**Anln (Anillin), Rattus norvegicus**

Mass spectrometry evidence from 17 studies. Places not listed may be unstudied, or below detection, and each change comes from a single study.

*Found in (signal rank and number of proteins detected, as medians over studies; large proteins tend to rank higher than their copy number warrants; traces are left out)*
• cerebellar white matter; rank 730 of 4900 (1 study)
• trigeminal ganglion; rank 860 of 4800 (1 study)
• spinal cord; rank 1200 of 6700 (2 studies, 780 to 1500)
• cardiomyocytes; rank 1900 of 5500 (1 study)
• hippocampus; rank 2300 of 8000 (3 studies, 1400 to 2600)
• brain; rank 1700 of 3300 (2 studies, 1500 to 1800)
• frontal cortex; rank 2200 of 4800 (1 study)
• cerebellum molecular layer; rank 2500 of 5100 (1 study)
• spermatocytes; rank 2400 of 4300 (1 study)
• INS-1 cells; rank 2900 of 5000 (1 study)
• PC12 cells; rank 2600 of 3900 (1 study)
• INS-1E cells; rank 6200 of 10000 (1 study)

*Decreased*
• NHE6 knockout vs wild type, in hippocampus of young (1.5-month-old) male rats: 1.7-fold (n=7)
• NHE6 knockout vs wild type, in hippocampus of 8.5-month-old male rats: 1.6-fold (n=7)
• 1 day of differentiation vs undifferentiated myoblasts, in membrane-enriched fraction of rat L6 myoblast cell line differentiated into myotubes: 1.3-fold (n=3)
• 3 days of differentiation vs undifferentiated myoblasts, in membrane-enriched fraction of rat L6 myoblast cell line differentiated into myotubes: 1.8-fold (n=3)
• 7-day myotubes vs undifferentiated myoblasts, in membrane-enriched fraction of rat L6 myoblast cell line differentiated into myotubes: 1.9-fold (n=3)

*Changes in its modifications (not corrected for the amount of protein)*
• S463 phosphorylation (M0RDG0): hyperosmotic stress vs untreated, in differentiated rat L6 myotubes: 1.8-fold lower (n=3)
• S596 phosphorylation (M0RDG0): thapsigargin vs untreated, in differentiated rat L6 myotubes: 1.5-fold lower (n=4)
• S596 phosphorylation (M0RDG0): hyperosmotic stress vs untreated, in differentiated rat L6 myotubes: 2.2-fold lower (n=3)